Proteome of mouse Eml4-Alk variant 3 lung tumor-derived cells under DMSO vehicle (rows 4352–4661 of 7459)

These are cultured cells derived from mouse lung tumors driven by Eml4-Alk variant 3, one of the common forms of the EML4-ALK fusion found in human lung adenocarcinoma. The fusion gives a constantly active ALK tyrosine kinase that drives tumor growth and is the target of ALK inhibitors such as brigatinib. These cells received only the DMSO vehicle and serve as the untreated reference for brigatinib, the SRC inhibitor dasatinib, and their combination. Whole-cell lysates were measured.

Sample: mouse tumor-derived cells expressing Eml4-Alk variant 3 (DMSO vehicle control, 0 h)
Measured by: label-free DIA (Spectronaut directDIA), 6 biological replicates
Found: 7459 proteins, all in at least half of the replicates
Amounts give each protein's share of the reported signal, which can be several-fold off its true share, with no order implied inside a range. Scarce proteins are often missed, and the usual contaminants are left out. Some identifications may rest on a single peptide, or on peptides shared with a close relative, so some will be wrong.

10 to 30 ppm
5031439G07Rik RIKEN cDNA 5031439G07 gene
Acsl1 Long-chain-fatty-acid--CoA ligase 1
Acss2 Acetyl-coenzyme A synthetase, cytoplasmic
Acvr1 Activin receptor type-1
Adam9 Disintegrin and metalloproteinase domain-containing protein 9
Adat2 tRNA-specific adenosine deaminase 2
Adgrg1 Adhesion G-protein coupled receptor G1
Adgrl2 Adhesion G protein-coupled receptor L2
Adpgk ADP-dependent glucokinase
Aftph Aftiphilin
Alg10b Dol-P-Glc:Glc(2)Man(9)GlcNAc(2)-PP-Dol alpha-1,2-glucosyltransferase
Alg11 GDP-Man:Man(3)GlcNAc(2)-PP-Dol alpha-1,2-mannosyltransferase
Alkbh3 Alpha-ketoglutarate-dependent dioxygenase alkB homolog 3
Ank3 Ankyrin-3
Ankrd46 Ankyrin repeat domain-containing protein 46
Ano1 Anoctamin-1
Antkmt Adenine nucleotide translocase lysine N-methyltransferase
Appbp2 Amyloid protein-binding protein 2
Appl2 DCC-interacting protein 13-beta
Arfgef1 Brefeldin A-inhibited guanine nucleotide-exchange protein 1
Arfgef2 Brefeldin A-inhibited guanine nucleotide-exchange protein 2
Arhgap22 Rho GTPase-activating protein 22
Arhgap6 Rho GTPase-activating protein 6
Arhgef12 Rho guanine nucleotide exchange factor 12
Arhgef5 Rho guanine nucleotide exchange factor 5
Arid4a AT-rich interactive domain-containing protein 4A
Ascc1 Activating signal cointegrator 1 complex subunit 1
Ascc3 Activating signal cointegrator 1 complex subunit 3
Atf7 Cyclic AMP-dependent transcription factor ATF-7
Bcas3 BCAS3 microtubule associated cell migration factor
Bcl10 B-cell lymphoma/leukemia 10
Bcl9l B-cell CLL/lymphoma 9-like protein
Bcr Breakpoint cluster region protein
Bcs1l Mitochondrial chaperone BCS1
Bloc1s2 Biogenesis of lysosome-related organelles complex 1 subunit 2
Brat1 Integrator complex assembly factor BRAT1
Brd1 Bromodomain-containing protein 1
Brd8 Bromodomain-containing protein 8
Cacnb2 Voltage-dependent L-type calcium channel subunit beta-2
Camk1d Calcium/calmodulin-dependent protein kinase type 1D
Ccnb1 G2/mitotic-specific cyclin-B1
Cd81 CD81 antigen
Cdc42se2 CDC42 small effector protein 2
Cdk13 Cyclin-dependent kinase 13
Cdk14 Cyclin-dependent kinase 14
Cenpf Centromere protein F
Chchd1 Small ribosomal subunit protein mS37
Chst14 Carbohydrate sulfotransferase 14
Cirbp Cold-inducible RNA-binding protein
Cldn2 Claudin-2
Cmbl Carboxymethylenebutenolidase homolog
Cmip C-Maf-inducing protein
Col12a1 Collagen alpha-1(XII) chain
Col4a1 Collagen alpha-1(IV) chain
Commd7 COMM domain-containing protein 7
Coq4 Ubiquinone biosynthesis protein COQ4 homolog, mitochondrial
Cox15 Heme A synthase COX15
Cpox Oxygen-dependent coproporphyrinogen-III oxidase, mitochondrial
Cr1l Complement component receptor 1-like protein
Crtc2 CREB-regulated transcription coactivator 2
Crtc3 CREB-regulated transcription coactivator 3
Csnk1g3 Casein kinase I isoform gamma-3
Cstf2t Cleavage stimulation factor subunit 2 tau variant
Cttnbp2nl CTTNBP2 N-terminal-like protein
Cuedc2 CUE domain-containing protein 2
Dbr1 Lariat debranching enzyme
Ddhd2 Triacylglycerol hydrolase DDHD2
Deptor DEP domain-containing mTOR-interacting protein
Dgcr8 Microprocessor complex subunit DGCR8
Dhrs13 Dehydrogenase/reductase SDR family member 13
Dhx16 RNA helicase
Diaph2 Protein diaphanous homolog 2
Dnajb12 DnaJ homolog subfamily B member 12
Dnajc11 DnaJ homolog subfamily C member 11
Dnttip2 Deoxynucleotidyltransferase terminal-interacting protein 2
Dtl Denticleless protein homolog
Dtwd1 tRNA-uridine aminocarboxypropyltransferase 1
Dym Dymeclin
Ecd Protein ecdysoneless homolog
Echdc1 Ethylmalonyl-CoA decarboxylase
Ecm1 Extracellular matrix protein 1
Eef1akmt1 EEF1A lysine methyltransferase 1
Efnb1 Ephrin-B1
Eif4ebp1 Eukaryotic translation initiation factor 4E-binding protein 1
Elof1 Transcription elongation factor 1 homolog
Elp5 Elongator complex protein 5
Enpp7 Ectonucleotide pyrophosphatase/phosphodiesterase family member 7
Ep400 E1A-binding protein p400
Erlin1 Erlin-1
Etnk1 Ethanolamine kinase 1
Extl2 Exostosin-like 2
Fam76b Protein FAM76B
Fam83d Protein FAM83D
Fcsk L-fucose kinase
Fdxr NADPH:adrenodoxin oxidoreductase, mitochondrial
Fitm2 Acyl-coenzyme A diphosphatase FITM2
Fmc1 Protein FMC1 homolog
Fmod Fibromodulin
Frmd4a FERM domain-containing protein 4A
Ftsj1 tRNA (cytidine(32)/guanosine(34)-2'-O)-methyltransferase
Galnt4 Polypeptide N-acetylgalactosaminyltransferase 4
Gamt Guanidinoacetate N-methyltransferase
Gemin2 Gem-associated protein 2
Gga2 ADP-ribosylation factor-binding protein GGA2
Ggnbp2 Gametogenetin-binding protein 2
Gjb3 Gap junction beta-3 protein
Gm21970 Predicted gene 21970
Gmeb2 Glucocorticoid modulatory element-binding protein 2
Gmnn Geminin
Gnb4 Guanine nucleotide-binding protein subunit beta-4
Gpatch4 G patch domain-containing protein 4
Hdac7 Histone deacetylase 7
Hdac8 Histone deacetylase 8
Hgfac Hepatocyte growth factor activator serine protease
Hid1 Protein HID1
Hmgcl Hydroxymethylglutaryl-CoA lyase, mitochondrial
Homer3 Homer protein homolog 3
Hsd17b8 (3R)-3-hydroxyacyl-CoA dehydrogenase
Iap IgE-binding protein
Ifi30 Gamma-interferon-inducible lysosomal thiol reductase
Inpp1 Inositol polyphosphate 1-phosphatase
Ints4 Integrator complex subunit 4
Ints8 Integrator complex subunit 8
Irgq Immunity-related GTPase family Q protein
Itsn1 Intersectin-1
Jup Junction plakoglobin
Kif13a Kinesin-like protein KIF13A
Kif5c Kinesin heavy chain isoform 5C
Kifap3 Kinesin-associated protein 3
Klc4 Kinesin light chain 4
Klhl22 Kelch-like protein 22
Klra1 T-cell surface glycoprotein YE1/48
Laptm4a Lysosomal-associated transmembrane protein 4A
Ldlrap1 Low density lipoprotein receptor adapter protein 1
Lgals8 Galectin-8
Lgalsl Galectin-related protein
Lipe Hormone-sensitive lipase
Llph Protein LLP homolog
Lonp2 Lon protease homolog 2, peroxisomal
Lsm14a Protein LSM14 homolog A
Ltn1 E3 ubiquitin-protein ligase listerin
Ltv1 Protein LTV1 homolog
Lztfl1 Leucine zipper transcription factor-like protein 1
Man1a1 Mannosyl-oligosaccharide 1,2-alpha-mannosidase IA
Maob Amine oxidase [flavin-containing] B
Map2k7 Dual specificity mitogen-activated protein kinase kinase 7
Mdc1 Mediator of DNA damage checkpoint protein 1
Med1 Mediator of RNA polymerase II transcription subunit 1
Med22 Mediator of RNA polymerase II transcription subunit 22
Med4 Mediator of RNA polymerase II transcription subunit 4
Mettl9 Protein-L-histidine N-pros-methyltransferase
Micu2 Calcium uptake protein 2, mitochondrial
Mlh1 DNA mismatch repair protein Mlh1
Mrm3 rRNA methyltransferase 3, mitochondrial
Mrpl14 Large ribosomal subunit protein uL14m
Mrpl54 Large ribosomal subunit protein mL54
Msra Mitochondrial peptide methionine sulfoxide reductase
Mtcl1 Microtubule cross-linking factor 1
Mtmr10 Myotubularin-related protein 10
Mtmr3 Phosphatidylinositol-3,5-bisphosphate 3-phosphatase MTMR3
Mtr Methionine synthase
Mvk Mevalonate kinase
Mxra7 Matrix-remodeling-associated protein 7
Myorg Myogenesis-regulating glycosidase
Naa40 N-alpha-acetyltransferase 40
Nab2 NGFI-A-binding protein 2
Naf1 H/ACA ribonucleoprotein complex non-core subunit NAF1
Nagk N-acetyl-D-glucosamine kinase
Ncbp3 Nuclear cap-binding protein subunit 3
Nde1 Nuclear distribution protein nudE homolog 1
Ndrg1 Protein NDRG1
Ndufaf7 Protein arginine methyltransferase NDUFAF7, mitochondrial
Nedd4l E3 ubiquitin-protein ligase NEDD4-like
Nepro Nucleolus and neural progenitor protein
Nfatc2 Nuclear factor of activated T-cells, cytoplasmic 2
Ngdn Neuroguidin
Nipsnap3b Protein NipSnap homolog 3B
Nme7 Nucleoside diphosphate kinase homolog 7
Notch2 Neurogenic locus notch homolog protein 2
Nrn1 Neuritin
Ogfod1 Prolyl 3-hydroxylase OGFOD1
Pard3 Partitioning defective 3 homolog
Parg Poly(ADP-ribose) glycohydrolase
Parp3 Protein mono-ADP-ribosyltransferase PARP3
Parp4 Protein mono-ADP-ribosyltransferase PARP4
Pcbd2 4a-hydroxytetrahydrobiopterin dehydratase
Pdia5 Protein disulfide-isomerase A5
Pelo Protein pelota homolog
Pgm3 Phosphoacetylglucosamine mutase
Phf10 PHD finger protein 10
Phldb2 Pleckstrin homology-like domain family B member 2
Phospho1 Phosphoethanolamine/phosphocholine phosphatase
Pi4k2a Phosphatidylinositol 4-kinase type 2-alpha
Pi4ka Phosphatidylinositol 4-kinase alpha
Pigu GPI-anchor transamidase component PIGU
Pik3r1 Phosphatidylinositol 3-kinase regulatory subunit alpha
Pip4k2a Phosphatidylinositol 5-phosphate 4-kinase type-2 alpha
Pip5k1a Phosphatidylinositol 4-phosphate 5-kinase type-1 alpha
Plxnd1 Plexin-D1
Pnisr Arginine/serine-rich protein PNISR
Poglut3 Protein O-glucosyltransferase 3
Pole2 DNA polymerase epsilon subunit 2
Pomk Protein O-mannose kinase
Ppil2 RING-type E3 ubiquitin-protein ligase PPIL2
Ppm1l Protein phosphatase 1L
Ppt2 Lysosomal thioesterase PPT2
Prorsd1 Prolyl-tRNA synthetase associated domain-containing protein 1
Psmd10 26S proteasome non-ATPase regulatory subunit 10
Pter N-acetyltaurine hydrolase
Ptpn12 Tyrosine-protein phosphatase non-receptor type 12
Ptpn9 Tyrosine-protein phosphatase non-receptor type 9
Pwp1 Periodic tryptophan protein 1 homolog
Pxdn Peroxidasin homolog
R3hdm1 R3H domain-containing 1
Rab4a Ras-related protein Rab-4A
Ralb Ras-related protein Ral-B
Ramac RNA guanine-N7 methyltransferase activating subunit
Rangrf Ran guanine nucleotide release factor
Rap1gap2 Rap1 GTPase-activating protein 2
Rapgef1 Rap guanine nucleotide exchange factor (GEF) 1
Rassf1 Ras association domain-containing protein 1
Rbck1 RanBP-type and C3HC4-type zinc finger-containing protein 1
Rbm38 RNA-binding protein 38
Rbm6 RNA-binding motif protein 6
Rex1bd Required for excision 1-B domain-containing protein
Rin2 Ras and Rab interactor 2
Riox2 Ribosomal oxygenase 2
Rnf126 E3 ubiquitin-protein ligase RNF126
Rnf214 RING finger protein 214
Rnf7 RING-box protein 2
Rpap2 Putative RNA polymerase II subunit B1 CTD phosphatase Rpap2
Rptor Regulatory-associated protein of mTOR
Rras2 Ras-related protein R-Ras2
Rrp1b Ribosomal RNA processing protein 1 homolog B
Rtel1 Regulator of telomere elongation helicase 1
Rufy2 RUN and FYVE domain-containing protein 2
Scaf11 SR-related CTD-associated factor 11
Scarb1 Scavenger receptor class B member 1
Scarf2 Scavenger receptor class F member 2
Sco2 Protein SCO2 homolog, mitochondrial
Sec11c Signal peptidase complex catalytic subunit SEC11C
Sec22a Vesicle-trafficking protein SEC22a
Serpinf1 Pigment epithelium-derived factor
Sestd1 SEC14 domain and spectrin repeat-containing protein 1
Setd6 N-lysine methyltransferase SETD6
Sh3pxd2a SH3 and PX domain-containing protein 2A
Shroom2 Protein Shroom2
Sirt5 NAD-dependent protein deacylase sirtuin-5, mitochondrial
Ska3 SKA complex subunit 3
Slc39a10 Zinc transporter ZIP10
Slc6a9 Sodium- and chloride-dependent glycine transporter 1
Slmap Sarcolemmal membrane-associated protein
Smarca2 SWI/SNF-related matrix-associated actin-dependent regulator of chromatin subfamily A member 2
Smg7 Nonsense-mediated mRNA decay factor SMG7
Smg9 Nonsense-mediated mRNA decay factor SMG9
Sorbs2 Sorbin and SH3 domain-containing protein 2
Sppl2a Signal peptide peptidase-like 2A
Stat5a Signal transducer and activator of transcription 5A
Stk38 Serine/threonine-protein kinase 38
Swap70 Switch-associated protein 70
Tars3 Threonine--tRNA ligase 2, cytoplasmic
Tatdn1 Deoxyribonuclease TATDN1
Tbk1 Serine/threonine-protein kinase TBK1
Tdp1 Tyrosyl-DNA phosphodiesterase 1
Tfe3 Transcription factor E3
Tgfbr1 TGF-beta receptor type-1
Thtpa Thiamine-triphosphatase
Timeless Protein timeless homolog
Tmed1 Transmembrane emp24 domain-containing protein 1
Tmem120a Transmembrane protein 120A
Tmem164 Transmembrane protein 164
Tmem19 Transmembrane protein 19
Tmem59 Transmembrane protein 59
Tmem97 Sigma intracellular receptor 2
Tnrc6a Trinucleotide repeat-containing gene 6A protein
Trmt10a RNA (guanine-9-)-methyltransferase domain-containing protein 2
Trmt1l tRNA (guanine(27)-N(2))-dimethyltransferase
Trrap Transformation/transcription domain-associated protein
Trub1 Pseudouridylate synthase TRUB1
Tsen15 tRNA-splicing endonuclease subunit Sen15
Tspo Translocator protein
Ttf2 Transcription termination factor 2
Ttl Tubulin--tyrosine ligase
Tut7 Terminal uridylyltransferase 7
Txn2 Thioredoxin, mitochondrial
Tyw1 S-adenosyl-L-methionine-dependent tRNA 4-demethylwyosine synthase TYW1
Ube2f NEDD8-conjugating enzyme UBE2F
Ube4a Ubiquitin conjugation factor E4 A
Uhrf2 E3 ubiquitin-protein ligase UHRF2
Upp1 Uridine phosphorylase 1
Uqcc2 Ubiquinol-cytochrome c reductase complex assembly factor 2
Uqcc3 Ubiquinol-cytochrome-c reductase complex assembly factor 3
Urgcp Up-regulator of cell proliferation
Utp6 U3 small nucleolar RNA-associated protein 6 homolog
Virma Protein virilizer homolog
Vps33a Vacuolar protein sorting-associated protein 33A
Wac WW domain-containing adapter protein with coiled-coil
Washc2 WASH complex subunit 2
Washc4 WASH complex subunit 4
Wdr33 pre-mRNA 3' end processing protein WDR33
Wdr37 WD repeat-containing protein 37
Wdr44 WD repeat-containing protein 44
Wdr75 WD repeat-containing protein 75
Wipf2 WAS/WASL-interacting protein family member 2
Xiap E3 ubiquitin-protein ligase XIAP
Xylb Xylulose kinase
Yif1b Protein YIF1B
Zbtb7a Zinc finger and BTB domain-containing protein 7A
Zmym2 Zinc finger MYM-type protein 2
Znf431 Zinc finger protein 431